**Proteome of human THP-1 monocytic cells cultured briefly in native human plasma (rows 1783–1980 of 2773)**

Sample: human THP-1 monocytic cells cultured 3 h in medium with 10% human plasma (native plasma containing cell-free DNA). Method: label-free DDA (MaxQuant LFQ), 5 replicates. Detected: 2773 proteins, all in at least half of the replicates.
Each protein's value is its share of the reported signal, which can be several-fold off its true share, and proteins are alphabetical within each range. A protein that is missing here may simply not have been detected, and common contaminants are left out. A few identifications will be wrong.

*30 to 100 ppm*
* AASDHPPT
* ABR
* ACSF3
* ADD3
* ADRM1
* AGPAT5
* ALCAM
* APOBEC3C
* ARAP1
* ARHGAP17
* ARMT1
* BAG1
* BAG5
* BAG6
* BCKDHB
* BLVRB
* BTAF1
* BTK
* BUD23
* BUD31
* BZW2
* C1QC
* CBFB
* CCNL2
* CD4
* CD81
* CENPV
* CEP170
* CERS2
* CHD2
* CLPX
* COX4I1
* CRABP1
* CSTB
* CSTF3
* CYC1
* DAP3
* DBR1
* DCAF13
* DCAF7
* DCTN1
* DDX54
* DIDO1
* DNAJC10
* DNAJC5
* DTYMK
* DYNLL1
* EEF1A2
* EHD4
* ELP3
* ERCC2
* ERGIC2
* ERGIC3
* EVI2B
* EXOSC4
* EXOSC8
* FNBP1
* FNDC3A
* FRYL
* GALK1
* GAPVD1
* GATD3
* GBA1
* GLA
* GLMP
* GMFG
* GNL1
* GNL2
* GNPDA1/GNPDA2
* GOLGA3
* GORASP2
* GPT2
* GSTM1
* GTF2F2
* HDGFL2
* HDHD5
* HEXIM1
* HMGCS1
* IDH3A
* IDI1
* IFI16
* IKZF1
* ILKAP
* KDM4A
* KIF11
* KLC1
* LACTB2
* LAS1L
* LAT2
* LSS
* MAGEB2
* MDC1
* METAP2
* MFAP1
* MFSD10
* MGAT2
* MKRN2
* MORC2
* MORC3
* MPDU1
* MRC2
* MRPL1
* MRPL2
* MRPL9
* MRPS9
* MTOR
* MYG1
* MYH10
* NCEH1
* NDUFA10
* NECAP2
* NIPBL
* NOL11
* NOL6
* NPC2
* NPTN
* NSA2
* NUBP2
* NUP153
* NUP85
* NUP98
* OGFOD1
* OSGEP
* OXSR1
* PBK
* PCM1
* PFKM
* PGLS
* PIK3AP1
* PIK3R1
* PITRM1
* PLAUR
* PLCB2
* PM20D2
* POLD3
* POLR1A
* PPP1R8
* PPP2R5C
* PPP4R2
* PRCP
* PRPSAP1
* PRPSAP2
* PSME2
* PSPH
* PUS1
* RAB13
* RAB31
* RAB44
* RBM17
* RBM5
* RFC1
* RIC8A
* RING1
* RNASEH2B
* RNMT
* RPL7L1
* RPP30
* RTF1
* SAFB2
* SARS2
* SBNO1
* SCAMP1
* SEC11A
* SETD3
* SH3BP1
* SKIC2
* SLC38A1
* SNRPA1
* SNRPN/SNRPB
* SNX3
* SOAT1
* STAT6
* STX12
* TAP1
* TBK1
* TBL2
* THOC5
* THOC6
* THUMPD3
* TIAL1
* TIMM50
* TMA16
* TOMM20
* TPD52L2
* UAP1
* UBE2E2
* UBE2I
* UBE2V1/UBE2V2
* UBLCP1
* UBXN7
* USP8
* UTP15
* UTP25
* VAMP8
* WDR46
* ZNF326
* ZNF512
* ZYX